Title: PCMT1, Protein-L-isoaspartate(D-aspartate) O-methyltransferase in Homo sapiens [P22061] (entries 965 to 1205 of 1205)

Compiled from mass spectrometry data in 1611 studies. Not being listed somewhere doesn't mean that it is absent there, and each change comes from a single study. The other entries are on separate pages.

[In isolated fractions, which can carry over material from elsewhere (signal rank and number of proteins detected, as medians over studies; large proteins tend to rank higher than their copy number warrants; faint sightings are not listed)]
K562 cells, NP-40-soluble fraction  #690 of 5400 (1 study)
pancreatic cancer cell lines, culture medium  #600 of 4100 (1 study)
apoptotic bodies, extracellular vesicles  #440 of 2200 (1 study)
16HBE14o- cells, microvesicles  #580 of 3800 (1 study)
MHCC97L cells, culture medium  #310 of 1100 (1 study)
keratinocytes, culture medium  #360 of 1400 (2 studies, 290 to 430)
lung, insoluble fraction  #360 of 1400 (1 study)
KE-37 cells, centrosomes  #540 of 3000 (1 study)
HT-29 cells, culture medium  #460 of 2200 (1 study)
neuroblastoma tumoroids, culture medium  #350 of 1200 (1 study)
LAPC-4 cells, extracellular vesicles  #750 of 5600 (1 study)
fetal cortex cerebroids, soluble ECM fraction  #530 of 2800 (1 study)
ascites, extracellular vesicles  #550 of 2900 (1 study)
foreskin fibroblasts, cytoplasm  #780 of 5900 (1 study)
HNSCC cell lines, culture medium  #550 of 3000 (1 study)
angular gyrus, Sarkosyl-soluble fraction  #660 of 4000 (1 study)
TOM-1 cells, cell surface  #500 of 2300 (1 study)
JEG-3 cells, extracellular vesicles (Homo sapiens with Zika virus)  #420 of 1600 (1 study)
RS4;11 cells, cell surface  #540 of 2600 (1 study)
adipocytes, culture medium  #420 of 1600 (1 study)
HS-5 cells, culture medium  #460 of 1900 (1 study)
Huh7 cells, culture medium  #400 of 1400 (1 study)
BxPC-3 cells, culture medium  #540 of 2600 (1 study)
SW480 cells, culture medium  #650 of 3700 (2 studies, 240 to 1100)
platelets, secretome  #470 of 1900 (1 study)
BEL-1 cells, cell surface  #520 of 2300 (1 study)
stem cells from human exfoliated deciduous teeth, culture medium  #500 of 2100 (1 study)
PC-3 cells, extracellular vesicles  #650 of 3600 (1 study)
lung cancer cell lines, culture medium  #700 of 4100 (1 study)
HEK293 cells, nucleoplasm  #640 of 3400 (1 study)
cerebrospinal fluid, bead-enriched fraction  #420 of 1500 (1 study)
brain, sarkosyl-insoluble fraction  #550 of 2500 (1 study)
HEK293T cells, extracellular vesicles  #640 of 3400 (2 studies, 540 to 750)
HEK293T cells, mitochondria  #590 of 2800 (2 studies, 450 to 730)
HCT116 cells, cytoplasm  #640 of 3200 (1 study)
MDA-MB-231 cells, extracellular vesicles  #510 of 2100 (2 studies, 500 to 520)
SUIT-2 cells, culture medium  #490 of 1900 (1 study)
myotubes, culture medium  #560 of 2500 (1 study)
kidney organoids, extracellular matrix  #670 of 3500 (1 study)
HUVEC, culture medium  #630 of 3100 (1 study)
HEK293T cells, FUS droplets  #560 of 2400 (1 study)
virions (Zaire ebolavirus with Homo sapiens)  #670 of 3300 (1 study)
HCT116 cells, extracellular vesicles  #500 of 1800 (1 study)
dental pulp stem cells, culture medium  #570 of 2300 (1 study)
HD-MB03 cells, nucleus  #560 of 2200 (1 study)
HCT116 cells, nucleus  #730 of 3500 (1 study)
HEK293F cells, microsomes  #730 of 3500 (1 study)
HEK293 cells, mitochondria  #690 of 3100 (4 studies, 540 to 780)
colorectal cancer cell lines, culture medium  #780 of 4100 (1 study)
SUP-B15 cells, cell surface  #600 of 2300 (1 study)
cancer-associated fibroblasts, culture medium  #790 of 4100 (1 study)
umbilical vein endothelial cells, mitochondria (Homo sapiens with Acinetobacter baumannii)  #620 of 2600 (1 study)
hippocampus, lysis buffer extract  #820 of 4300 (1 study)
BV-173 cells, cell surface  #630 of 2500 (1 study)
K562 cells, mitochondria insoluble fraction  #660 of 2700 (1 study)
kidney organoids, cellular fraction  #830 of 4100 (1 study)
SEM cells, cell surface  #650 of 2400 (1 study)
IMR-90 cells, soluble fraction  #1100 of 7100 (1 study)
16HBE14o- cells, microvesicles (Homo sapiens with Mycobacteroides abscessus)  #910 of 4500 (1 study)
HBEC34-KT cells, culture medium  #1000 of 5000 (1 study)
trophectoderm stem cells, extracellular vesicles  #680 of 2300 (1 study)
BEAS-2B cells, cytoplasm  #890 of 3800 (1 study)
KG-1a cells, SMA-resistant membranes  #760 of 2700 (1 study)
hippocampus, RIPA buffer extract  #970 of 4200 (1 study)
blood plasma, depleted of abundant proteins  #840 of 3000 (3 studies, 67 to 960)
EBV B lymphoblastoid cells, cell surface  #800 of 2700 (1 study)
cerebral cortex, microvessels  #1200 of 6100 (1 study)
virions (Human betaherpesvirus 5 with Homo sapiens)  #810 of 2800 (1 study)
NCCIT cells, membranes  #920 of 3400 (1 study)
LNCaP cells, extracellular vesicles  #980 of 3800 (1 study)
neuroblastoma xenograft, plasma membrane  #1100 of 4400 (1 study)
SU-DHL-5 cells, chromatin  #930 of 3400 (1 study)
NGP cells, plasma membrane  #1200 of 5500 (1 study)
BLaER1 cells, chromatin  #1200 of 4800 (1 study)
NBL-S cells, plasma membrane  #1200 of 4800 (1 study)
retinal pigment epithelium, mitochondria-enriched fraction  #1100 of 4100 (1 study)
HEK293F cells, nucleus  #1300 of 5100 (1 study)
A549 cells, late endosomes (Homo sapiens with Influenza A virus)  #1600 of 7200 (1 study)
bronchial epithelial cells, mucus  #1200 of 4000 (1 study)
NB-EBC1 cells, plasma membrane  #1400 of 5000 (1 study)
A549 cells, early endosomes (Homo sapiens with Influenza A virus)  #1800 of 7400 (1 study)
glioblastoma cells, mitochondria-associated membranes  #2200 of 7500 (1 study)

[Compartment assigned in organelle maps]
cytosol  U2OS cells, HaCaT cells, iPSC-CMs, A549 cells

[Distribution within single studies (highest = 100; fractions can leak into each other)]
haematopoietic and lymphoid cancer cell lines 100, skin cancer cell lines 67, breast cancer cell lines 53, large intestine cancer cell lines 50, down to pleura cancer cell lines 26
SK-BR-3 cells 100, LCC2 cells 96, MCF7 cells 68, HCC1954 cells 67, down to HCC70 cells 47
HCC1419 cells 100, HCC1143 cells 78, T47D cells 76, MCF7 cells 67, down to HCC38 cells 32
cortical neurons 100, neural progenitor cells 34, induced pluripotent stem cells 31
foreskin fibroblasts 100, induced pluripotent stem cells 59, embryoid bodies 56
RKO cells 100, HT-29 cells 56, induced pluripotent stem cells 37
REH cells cell surface 100, TOM-1 cells cell surface 74, RS4;11 cells cell surface 57, BEL-1 cells cell surface 53, down to EBV B lymphoblastoid cells cell surface 29
UT-7 cells 100, SET-2 cells 94, HEL92.1.7 cells 63, Mono-Mac-6 cells 60, down to MV4-11 cells 21
SK-MEL-3 cells 100, A375 cells 74, RPMI-7951 cells 58, G-361 cells 49, down to SH-4 cells 33
COR-L24 cells 100, TT cells 69, SU.86.86 cells 52, KYSE-270 cells 33
HEK293T cells 100, CAL-33 cells 66, Jurkat cells 65, SK-N-AS cells 35
U2OS cells 100, RPE1 cells 87, HEK293T cells 51, HCT116 cells 48
SNU-387 cells 100, SNU-182 cells 81, Hep3B cells 65, Huh7 cells 64, down to HuH-6 cells 27
K562 cells 100, SK-MEL-2 cells 77, MCF7 cells 65, A431 cells 47, down to SK-MEL-147 cells 18
SW1990 cells 100, AsPC-1 cells 100, PANC-1 cells 83, MIA PaCa-2 cells 73, down to Panc 10.05 cells 11
SNU-387 cells 100, SNU-182 cells 82, Hep3B cells 66, Huh7 cells 64, down to Huh-6 cells 27
KURAMOCHI cells 100, SK-OV-3 cells 99, CaOV3 cells 59, ES-2 cells 57, down to A2780 cells 19
red blood cells 100, reticulocytes 64, bone marrow reticulocytes 25
fractions of MDA-MB-231 cells: motile vesicles 100, blebbisomes 84, large extracellular vesicles 63, small extracellular vesicles 42

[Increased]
PeS-9 (4 µM, 48 h) vs DMSO vehicle — human 22Rv1 prostate cancer cells — 1.5-fold (n=3)
vemurafenib (24 h) vs untreated — human A375 melanoma cells — 1.7-fold (n=3)
doxycycline-induced EWSR1-FLI1 knockdown vs untreated — human A673 Ewing sarcoma cells with doxycycline-inducible EWSR1-FLI1 shRNA — 1.6-fold (n=3)
24 h after induction vs uninduced, both DMSO vehicle — chromatin fraction of human BLaER1 cells — 1.6-fold (n=3)
SARS-CoV-2 infection (24 h) vs mock — human Calu-3 cells — 1.7-fold (n=3)
day 43 vs day 0 of differentiation — human cerebral organoids derived from stem cells — 1.6-fold (n=4)
day 70 vs day 0 of differentiation — human cerebral organoids derived from stem cells — 2.1-fold (n=4)
day 120 vs day 0 of differentiation — human cerebral organoids derived from stem cells — 2.3-fold (n=4)
1% blood spike-in vs no blood — cerebrospinal fluid from human donors — 4.9-fold (n=4)
neurons vs neural progenitor cells — cortical neurons differentiated from human induced pluripotent stem cells vs neural progenitor cells differentiated from human induced pluripotent stem cells — 2.7-fold (n=6)
cortical organoids (IDMA medium) vs undifferentiated iPSCs — 10-week cortical organoids differentiated from human induced pluripotent stem cells vs human induced pluripotent stem cells (UCLiOO017-A-1 line) — 3.6-fold (n=3)
cortical organoids (BrainPhys medium) vs undifferentiated iPSCs — 10-week cortical organoids differentiated from human induced pluripotent stem cells vs human induced pluripotent stem cells (UCLiOO017-A-1 line) — 2.3-fold (n=3)
Plasmax vs DMEM culture medium — human CRL-1620 brain cancer cells — 1.7-fold (n=3)
day 20 of HC3X differentiation vs day 0 undifferentiated — human induced pluripotent stem cells undergoing hepatogenic differentiation — 1.9-fold (n=4)
HNF4A SUMO consensus motif mutant (K365R, D367A) vs wild type, at day 9 — hepatic progenitor cells (day 9 of differentiation) derived from human embryonic stem cells — 1.7-fold (n=4)
sodium butyrate (0.5 mM, 5 days) vs undifferentiated — human HL-60 clone 15 cells — 1.6-fold (n=4)
sodium butyrate plus IL-5 (5 days) vs undifferentiated — human HL-60 clone 15 cells — 1.6-fold (n=4)
replicative senescent vs proliferative — NP-40-insoluble fraction of human IMR90 lung fibroblasts — 1.7-fold (n=4)
Inflachromene (5 days) vs untreated — proliferative early-passage human IMR90 lung fibroblasts — 1.5-fold (n=3)
Ngn2-induced neurons (18 days) vs hiPSCs — human hiPSC-derived Ngn2-induced neurons vs human hiPSCs — 3.6-fold (n=2)
day 12 vs day 0 of neuronal differentiation — H9 human embryonic stem cells differentiating into induced neurons by NGN2 induction — 1.4-fold (n=2)
9 days of differentiation vs undifferentiated iPSCs — human iPSC-derived NGN2-induced glial-free excitatory neurons (igNeurons) differentiated from iPSCs — 3.8-fold (n=3)
day 40 neurons vs undifferentiated iPSCs — human iPSC-derived NGN2-induced glial-free excitatory neurons (igNeurons) differentiated from iPSCs — 4.5-fold (n=3)
day 7 of neuronal induction vs undifferentiated iPSCs — human iPSC-derived cells carrying doxycycline-inducible NGN2, cultured feeder-free — 2.8-fold (n=3)
day 14 of neuronal induction vs undifferentiated iPSCs — human iPSC-derived cells carrying doxycycline-inducible NGN2, cultured feeder-free — 2.7-fold (n=3)
day 60 vs day 5 of maturation, wild type — human iPSC-derived cardiomyocytes — 2.9-fold (n=3)
day 7 of neuronal differentiation vs undifferentiated iPSCs — human KOLF2.1J iPSCs differentiated into neurons in culture — 1.9-fold (n=5)
day 10 of neuronal differentiation vs undifferentiated iPSCs — human KOLF2.1J iPSCs differentiated into neurons in culture — 4-fold (n=5)
day 14 of neuronal differentiation vs undifferentiated iPSCs — human KOLF2.1J iPSCs differentiated into neurons in culture — 4.9-fold (n=5)
day 21 of neuronal differentiation vs undifferentiated iPSCs — human KOLF2.1J iPSCs differentiated into neurons in culture — 5.1-fold (n=5)
day 28 of neuronal differentiation vs undifferentiated iPSCs — human KOLF2.1J iPSCs differentiated into neurons in culture — 4.6-fold (n=5)
day 4 of differentiation vs day 0 iPSCs — human Ff-I01 iPSCs differentiated into hepatocyte-like cells in 2D culture — 1.9-fold (n=2)
day 21 of differentiation vs day 0 iPSCs — human Ff-I01 iPSCs differentiated into hepatocyte-like cells in 2D culture — 1.4-fold (n=3)
RUNX1 depletion vs control — RNA-crosslinked protein interphase (OOPS) from human KU812 cells — 1.5-fold (n=3)
severe alcohol-related hepatitis vs healthy liver — RIPA-insoluble protein fraction of human liver tissue — 2-fold (n=11)
day 15 of differentiation vs day 0, wild type — human LUHMES cells differentiated towards neurons in culture — 2.3-fold (n=3)
MDA-MB-231 triple-negative breast cancer cells vs non-tumorigenic MCF-10A cells — human MDA-MB-231 breast cancer cells vs human MCF-10A breast epithelial cells — 1.9-fold (n=9)
IGF1 supplementation vs none, day 10 of differentiation — primary human myotubes differentiated in culture from skeletal muscle myoblasts in serum-free medium — 1.6-fold (n=4)
day 10 vs day 1 of differentiation, with IGF1 — primary human myotubes differentiated in culture from skeletal muscle myoblasts in serum-free medium — 1.6-fold (n=4)
3D neurosphere culture vs 2D monolayer culture — iPSC-derived neural stem cells from human donors — 1.5-fold (n=5)
5 uM brequinar (7 days) vs DMSO — human PaTu-8902 pancreatic cancer cells — 1.3-fold (n=3)
day 8 vs day 0 of neuronal induction, 2D culture — human ReNcell neural stem cells differentiated into neurons — 1.3-fold (n=2)
day 18 vs day 0 of neuronal induction, 2D culture — human ReNcell neural stem cells differentiated into neurons — 1.5-fold (n=2)
postoperative leakage vs no leakage, day 1 after surgery — postoperative abdominal drain fluid from patients after pancreatic surgery — 1.9-fold (n=14)
postoperative leakage vs no leakage, day 3 after surgery — postoperative abdominal drain fluid from patients after pancreatic surgery — 1.8-fold (n=14)
early-onset Alzheimer's disease vs age-matched cognitively unimpaired younger controls — post-mortem middle temporal lobe grey matter from human donors — 2.2-fold (n=11)
U266 EVs vs MM.1s EVs — extracellular vesicles from human U266 multiple myeloma cells vs extracellular vesicles from human MM.1s multiple myeloma cells — 7.5-fold (n=3)
reconditioning with whole blood vs decellularized — tissue-engineered human veins — 2.5-fold (n=15)
etoposide-resistant WERI-ETOR vs parental WERI-RB1 — human WERI-RB1 retinoblastoma cells — 1.5-fold (n=5)

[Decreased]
EBV infection (2 days) vs uninfected — primary B cells isolated from human peripheral blood and cultured — 1.6-fold (n=3)
EBV infection (4 days) vs uninfected — primary B cells isolated from human peripheral blood and cultured — 2-fold (n=3)
EBV infection (7 days) vs uninfected — primary B cells isolated from human peripheral blood and cultured — 2-fold (n=3)
EBV infection (14 days) vs uninfected — primary B cells isolated from human peripheral blood and cultured — 1.7-fold (n=3)
EBV infection (28 days) vs uninfected — primary B cells isolated from human peripheral blood and cultured — 1.7-fold (n=3)
bone marrow (immature) reticulocytes vs circulating reticulocytes — human bone marrow reticulocytes vs human circulating reticulocytes isolated from peripheral blood — 2.5-fold (n=4)
development group (neonates and infants) vs children and adults — brain microvessels isolated from post-mortem human cortex — 4.4-fold (n=10)
96 h after BCR stimulation vs before stimulation — primary chronic lymphocytic leukemia B cells from peripheral blood of patients, cultured ex vivo — 1.6-fold (n=6)
Barrett's esophagus vs normal esophagus — esophageal biopsies from humans — 1.9-fold (n=5)
CSC-enriched spheroids in serum-free 3D culture vs adherent parental cells in serum-containing medium — human HCT116 colorectal cancer cells — 1.9-fold (n=3)
MARCHF6 knockout vs non-targeting control — human HEK293T cells — 1.3-fold (n=3)
MG132 (from 2 h after infection) vs no MG132, in vaccinia virus infection at 12 h — human HFFF-TERT fibroblasts — 1.3-fold (n=3)
PHLDA1 silencing vs control shRNA — human IMR-32 neuroblastoma cells stably transduced with shRNA lentivirus — 1.6-fold (n=5)
ATP6V1E1 knockdown vs non-targeting control — lysosomes isolated by Lyso-IP from human K562 CRISPRi cells (total lysosomal extract) — 1.8-fold (n=3)
TGF-β1 (48 h) vs untreated — culture medium of human kidney PDGFRβ+ mesenchymal cells — 1.5-fold (n=3)
hepatocellular carcinoma tumor vs adjacent non-tumor tissue — liver tissue from patients with hepatocellular carcinoma — 1.7-fold (n=124)
abrocitinib 4 weeks vs before treatment, lesional skin — skin tape strips from adults with moderate-to-severe atopic dermatitis, abrocitinib arm — 1.5-fold (n=11)

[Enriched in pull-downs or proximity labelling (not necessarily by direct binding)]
GST-Spike tail (1237-1273) pull-down vs GST alone — glutathione-Sepharose pull-downs from human 293T cell lysate — quantified only in Full tail (n=3)
mycBirA*-Rab25 vs mycBirA* alone — streptavidin pull-downs from human A2780 ovarian cancer cells expressing mycBirA* — quantified only in Rab25 (n=4)
StcE E447D pull-down vs unenriched lysate — StcE E447D mucin pull-downs from human Capan-2 pancreatic cancer cell lysate vs human Capan-2 pancreatic cancer cell lysate — 38-fold (n=3)
GFP-RPB1 pull-down vs blocked beads, UV-irradiated wild-type cells — GFP-Trap pull-downs from human cells expressing GFP-RPB1 — 3.3-fold (n=4)
COA7-Flag pull-down vs wild-type control, Triton X-100 — anti-FLAG pull-downs from human cultured cells — 4.8-fold (n=3)
APEX-KCNK3 pull-down vs YFP or empty-vector control — streptavidin pull-downs of biotinylated proteins from human cells expressing APEX constructs — quantified only in APEX-KCNK3 (n=3)
FLAG-TurboID-UPF1 vs FLAG-TurboID alone, in SMG7 knockout cells — streptavidin pull-downs of biotinylated proteins from human Flp-In T-REx 293 cells expressing FLAG-TurboID constructs — quantified only in UPF1 SMG7 KO (n=3)
MIB1-APEX2 vs APEX2-mKate, both uninfected — streptavidin pull-downs of APEX2 proximity-labelled proteins from MIB1 knockout human Hap1 cells stably expressing APEX2 fusion proteins — 2.1-fold (n=3)
RBM42-APEX2 pull-down vs parental control without APEX2, both etoposide-treated — streptavidin pull-downs of biotinylated nuclear proteins from human HCT116 cells — 2.2-fold (n=3)
AGT-Mi-expressing cells vs untransfected cells, anti-AGT pull-down — anti-AGT immunoprecipitates from human HEK293 cells — 2.6-fold (n=3)
YAP1 pull-down vs GFP alone pull-down — Strep-Tactin pull-downs of SH-tagged bait proteins from tetracycline-induced human T-REx HEK293 Flp-In cells — 3.5-fold (n=3)
Drp1 nanotrap D63 pull-down vs GFP-Trap control — anti-Drp1 nanotrap and GFP-Trap pull-downs from soluble lysates of human HEK293 cells — 3.6-fold (n=3)
FLAG-TOM20 pull-down vs control pull-down — anti-FLAG pull-downs of mitochondria from human HEK293 Flp-In T-REx cells — 2.8-fold (n=4)
GFP-TRIB2 pull-down vs GFP alone — anti-GFP pull-downs from human HEK293T cells transiently expressing GFP-fusion proteins — 4.4-fold (n=3)
TMEM192-3xHA vs TMEM192-2xFLAG IP, in parental cells — lysosome immunoprecipitations from human 293T cells expressing tagged TMEM192 — 3.3-fold (n=4)
APEX2-HspB2 with equimolar HspB3 vs APEX2-NLS control — streptavidin pull-downs of biotinylated proteins from human HEK293T cells — 2.7-fold (n=2)
Af1521 beads vs empty beads, with wild-type PARP14 expressed — Af1521 macrodomain pull-downs from human HEK293T cells expressing YFP-PARP14 vs empty control-bead pull-downs from human HEK293T cells expressing YFP-PARP14 — 2.5-fold (n=5, technical repeats)
Af1521 beads vs empty beads, with macrodomain 1 mutant PARP14 expressed — Af1521 macrodomain pull-downs from human HEK293T cells expressing YFP-PARP14 vs empty control-bead pull-downs from human HEK293T cells expressing YFP-PARP14 — 2.2-fold (n=5, technical repeats)
induced MC089-FLAG pull-down vs empty vector pull-down — anti-FLAG pull-downs from human HEK293T cells — 3.5-fold (n=4)
IRE1β-TurboID vs V5-TurboID control, both with DMSO — streptavidin pull-downs of biotinylated proteins from human HMC-1.2 mast cell leukemia cells expressing IRE1β-TurboID vs streptavidin pull-downs of biotinylated proteins from human HMC-1.2 mast cell leukemia cells expressing V5-TurboID — 2-fold (n=3)
IRE1β-TurboID vs V5-TurboID control, both with tunicamycin — streptavidin pull-downs of biotinylated proteins from human HMC-1.2 mast cell leukemia cells expressing IRE1β-TurboID vs streptavidin pull-downs of biotinylated proteins from human HMC-1.2 mast cell leukemia cells expressing V5-TurboID — 2.2-fold (n=3)
OTULIN activity-based probe pull-down vs no-probe control — streptavidin pull-downs from ATP-depleted lysates of human Jurkat T cells — 3.7-fold (n=4)
StcE E447D pull-down vs unenriched lysate — StcE E447D mucin pull-downs from human K562 leukemia cell lysate vs human K562 leukemia cell lysate — 22-fold (n=3)
AATF pull-down vs normal IgG control — anti-AATF immunoprecipitates from human KMS-27 multiple myeloma cells vs anti-IgG immunoprecipitates from human KMS-27 multiple myeloma cells — quantified only in AATF IP (n=4)
ERα BAR vs no-primary-antibody control — BAR pull-downs from human MCF7 cells — quantified only in ERα BAR (n=3)
BioID2-NRBP1 pull-down vs BioID2 alone — streptavidin pull-downs of biotinylated proteins from human MDA-MB-231 cells expressing myc-BioID2, grown with biotin — 2.5-fold (n=3)
TLR7 probe vs IgG control — streptavidin pull-downs of cell-surface proximity-labelled human MEL562 melanoma cells — 5.8-fold (n=3)
DDR1 pY484 phosphopeptide pull-down vs blocked beads — pull-downs from a mixed lysate of human Jurkat, MCF-7, MV4-11 and SK-N-BE2 cells — 3.6-fold (n=14, technical repeats)
Menin-GFP pull-down vs control agarose beads, VTP-50469 treated cells — nuclear extract pull-downs from human MV4-11 cells expressing doxycycline-induced Menin-GFP — 13-fold (n=3)
GFP-LEO1 pull-down vs blocked beads, untreated cells — GFP-Trap pull-downs from human RPE1-hTERT cells expressing GFP-LEO1 — 2.6-fold (n=4)
GFP-LEO1 pull-down vs blocked beads, UV-irradiated cells — GFP-Trap pull-downs from human RPE1-hTERT cells expressing GFP-LEO1 — 3.5-fold (n=4)
StcE E447D pull-down vs unenriched lysate — StcE E447D mucin pull-downs from human SK-BR-3 breast cancer cell lysate vs human SK-BR-3 breast cancer cell lysate — 12-fold (n=3)
anti-ZNF768 antibody pull-down vs anti-Pes1 control antibody pull-down — anti-immunoprecipitates from human U2OS cells — quantified only in U2OS ZNF768 IP (n=3)
GFP-VPS4a pull-down vs GFP control pull-down — anti-GFP pull-downs from human U2OS cells — quantified only in VPS4a bait (n=3)
biotin-labelled surface pull-down vs no-biotin control — surface-biotinylated proteins from human U-87 MG glioblastoma cells — quantified only in U87 biotin (n=3)
surface-biotinylated capture vs control capture, normoxia — streptavidin pull-downs from human U87MG glioma cells — 3.6-fold (n=3)
surface-biotinylated capture vs control capture, hypoxia — streptavidin pull-downs from human U87MG glioma cells — 5.3-fold (n=3)
FRS2-APEX2 pull-down vs FRS2-mNeonGreen no-APEX control, in serum-free medium — streptavidin pull-downs of biotin-phenol-labeled proteins from human UW228 medulloblastoma cells expressing FRS2 fusions — 2.6-fold (n=3)

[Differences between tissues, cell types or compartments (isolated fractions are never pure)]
heparin cation exchange peak vs protein extract — guanidine-HCl extracts of thoracic aortic aneurysm tissue from patients — 3.4-fold lower (n=4)
density fraction 4 (endo-lysosomal-enriched EVs) vs fraction 1 (plasma membrane-enriched EVs) — extracellular vesicles isolated by density gradient from postmortem brain tissue of individuals with Alzheimer's disease — 1.8-fold lower (n=8)
density fraction 7 (mitochondria-enriched EVs) vs fraction 4 (endo-lysosomal-enriched EVs) — extracellular vesicles isolated by density gradient from postmortem brain tissue of individuals with Alzheimer's disease — 1.6-fold lower (n=8)
density fraction 8 vs fraction 1 — extracellular vesicles isolated by density gradient from postmortem brain tissue of individuals with Alzheimer's disease — 2.6-fold lower (n=5)
nucleus vs cytosol, resting cells — Homo sapiens CD4+ T cells — 2.9-fold lower (n=3)
membrane/organelle fraction vs cytosol, resting cells — Homo sapiens CD4+ T cells — 2.3-fold lower (n=3)
isolated cerebral vessels vs bulk cortical tissue — cortical brain tissue of healthy adult humans — 9.8-fold lower (n=4)
extracellular vesicles vs input CSF — Homo sapiens cerebrospinal fluid — 2.3-fold higher (n=2, technical repeats)
nucleus vs cytoplasm in mock-infected cells — Homo sapiens cultured cells — 3.9-fold lower (n=4)
fibroblasts vs embryonic stem cells — Homo sapiens — 1.6-fold lower (n=3)
fibroblasts vs iPSCs — Homo sapiens — 1.7-fold higher (n=3)
nuclear vs cytoplasmic fraction, mock-infected — Homo sapiens foreskin fibroblasts — 3.9-fold lower (n=3)
tumor cell regions vs cancer-associated fibroblast regions — Homo sapiens — 1.5-fold lower (n=3)
nuclear fraction vs cytoplasmic fraction — Homo sapiens HEK293F cells — 2.3-fold lower (n=4)
HT-29 cells vs iPSCs — Homo sapiens — 1.5-fold higher (n=3)
HUVECs vs iPSCs — Homo sapiens — 1.9-fold higher (n=3)
hiPS cells vs HEK293 cells, both carrying inducible KRAB-dCas9 — Homo sapiens — 3.3-fold lower (n=3)
neurites vs somata, wild-type ZNF804A — Homo sapiens iPSC-derived cortical neurons — 1.6-fold higher (n=5)
KURAMOCHI vs OVSAHO cells — Homo sapiens — 1.9-fold higher (n=6)
KURAMOCHI vs NIHOVCAR3 cells — Homo sapiens — 3-fold higher (n=6)
KURAMOCHI vs CAOV3 cells — Homo sapiens — 1.6-fold higher (n=6)
MCF-7 vs HEK293 cells — Homo sapiens — 1.6-fold lower (n=3)
MoVes vs small EVs — extracellular vesicles from human MDA-MB-231 breast cancer cells — 2.4-fold higher (n=3)
monocytes vs CD8+ T cells — Homo sapiens — 2-fold higher (n=4)
hSYN1::dTomato+ neurons vs SOX2::EGFP+ progenitors at day 40 — Homo sapiens — 1.5-fold higher (n=3)
hSYN1::dTomato+ neurons vs SOX2::EGFP+ progenitors at day 60 — Homo sapiens — 1.5-fold higher (n=3)
hSYN1::dTomato+ neurons vs SOX2::EGFP+ progenitors at day 90 — Homo sapiens — 1.5-fold higher (n=3)
hSYN1::dTomato+ neurons vs SOX2::EGFP+ progenitors at day 120 — Homo sapiens — 1.3-fold higher (n=3)
PC3 vs 22RV1 cells, both vehicle controls in full medium — Homo sapiens — 2.6-fold lower (n=2)
RKO cells vs iPSCs — Homo sapiens — 2.6-fold higher (n=3)
small extracellular vesicles vs cell lysate — human SW620 colorectal cancer cells — 1.6-fold higher (n=3)
large extracellular vesicles vs cell lysate — human SW620 colorectal cancer cells — 1.7-fold higher (n=3)
extracellular vesicles vs whole cell lysate — Homo sapiens trophectoderm stem cells — 1.6-fold higher (n=6)
purified myelin vs white matter homogenate — Homo sapiens white matter — 3.8-fold lower (n=2)

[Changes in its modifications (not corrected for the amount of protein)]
K206 ubiquitination (diGly remnant on lysine) (P22061): CCNF knockout vs wild type — human SH-SY5Y cells — 1.6-fold lower (n=4)